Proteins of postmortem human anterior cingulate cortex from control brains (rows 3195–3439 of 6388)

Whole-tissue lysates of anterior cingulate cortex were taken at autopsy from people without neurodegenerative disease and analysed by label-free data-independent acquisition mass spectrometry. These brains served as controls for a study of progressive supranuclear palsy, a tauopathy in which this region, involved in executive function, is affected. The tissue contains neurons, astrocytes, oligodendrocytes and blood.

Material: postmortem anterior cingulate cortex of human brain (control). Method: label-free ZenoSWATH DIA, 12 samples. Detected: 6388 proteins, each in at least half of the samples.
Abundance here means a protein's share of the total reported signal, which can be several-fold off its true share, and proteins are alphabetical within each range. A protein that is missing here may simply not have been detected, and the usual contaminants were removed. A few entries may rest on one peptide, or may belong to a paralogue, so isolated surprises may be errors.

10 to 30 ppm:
- ABRAXAS2
- ACOT8
- ACSF2
- ADA
- ADAM9
- ADCY1
- ADGRB3
- AGFG2
- ALKBH4
- AMBP
- ANP32B
- ARHGEF11
- ARPC1B
- ARSA
- ASAP3
- ASPH
- ASTN1
- ATG2B
- ATP6V0D2
- ATXN3
- AUP1
- BABAM1
- BABAM2
- BAX
- BCL2L2
- BCLAF1
- BNIP3L
- BUB3
- CARMIL1
- CCDC93
- CCZ1B/CCZ1
- CD2AP
- CERS4
- CHM
- CHMP4B
- CLUH
- CNNM1
- CNTNAP5
- COMMD4
- CSRP2
- CT45A10/CT45A8/CT45A9/…
- CTSZ
- CYP4X1
- DAB2IP
- DAD1
- DAGLA
- DAZAP1
- DCAF7
- DCAKD
- DENND10
- DHRS4
- DNAJC7
- DOCK10
- DPY19L1
- DYNLRB1
- ECPAS
- EDC4
- EEFSEC
- EGLN1
- EIF2B2
- EIF5B
- ELFN2
- ELOB
- EPB41
- EPS8
- ERBIN
- ERC1
- ETNPPL
- FABP6
- FAM136A
- FAM3C
- FCSK
- FLT1
- FMOD
- FRMD5
- FXN
- GALC
- GAMT
- GC
- GET4
- GHDC
- GLYR1
- GNA14
- GNG10
- GNS
- GPC4
- GPR150
- GPT2
- GRPEL1
- GSDME
- GSTM4
- H6PD
- HDDC2
- HECTD3
- HLA-B
- HSF2BP
- HSPBP1
- HTRA1
- ID1
- IGHV1-18/IGHV1-2
- IRS2
- ISCA1
- ITM2C
- JAGN1
- KIF5A
- LIMS1
- LIN7C
- LRP1B
- LRRC14
- LSM1
- MAGOH/MAGOHB
- MAIP1
- MAP2K6
- MEGF9
- MEST
- MFGE8
- MICU3
- MOXD1
- MPDZ
- MPRIP
- MRPL19
- MRPL24
- MRPL45
- MRPS17
- MRPS22
- MTMR10
- MTURN
- MYO1C
- NAPRT
- NDUFB7
- NEMF
- NKIRAS1
- NLRX1
- NPEPL1
- NSMF
- NT5E
- NTMT1
- NUDT16L1
- OPHN1
- OPLAH
- ORM1
- PABPN1
- PARP9
- PARS2
- PCNT
- PCYT1A
- PDK1
- PGBD5
- PHKB
- PI4K2A
- PIK3R4
- PLP2
- POLDIP2
- PPFIA1
- PPIH
- PPP2R5A
- PRR36
- PRRT1
- PSD2
- PTEN
- PTGFRN
- PTPRG
- PYCR3
- RAB28
- RAB30
- RABGEF1
- RANBP3
- RANBP6
- RBSN
- REEP1
- REPS2
- RFTN2
- RGS12
- RHBDD2
- RMDN1
- RNF123
- RNF141
- RPL13
- RPLP2
- RPS19
- RRAS2
- SAMHD1
- SEC16A
- SEC24D
- SEC63
- SEL1L
- SF3A1
- SFT2D2
- SGSM1
- SHOC2
- SIAE
- SIK3
- SIRT3
- SLC12A6
- SLC25A42
- SLC35F6
- SMAD2
- SMYD3
- SNX29
- SORBS3
- SORL1
- SPAG9
- SPG21
- SPHK2
- SPIRE1
- SPON1
- SQSTM1
- STX10
- SULT1A1
- SUMO1
- SUMO2
- SYNPO2
- SYNRG
- SYT11
- SYT3
- TGFBI
- TIGAR
- TIMM21
- TMED7
- TNFRSF6B
- TOMM34
- TOP1
- TP53BP2
- TPR
- TRIM32
- TSC22D2
- TSPO
- TTPAL
- UBE2E2
- UBP1
- UBR1
- UGDH
- UNC119B
- USP8
- VIPAS39
- VPS39
- VTI1B
- VWA5A
- WASF2
- WDR26
- ZDHHC5
- ZER1
- ZFYVE21
- ZNF207
- ZRANB2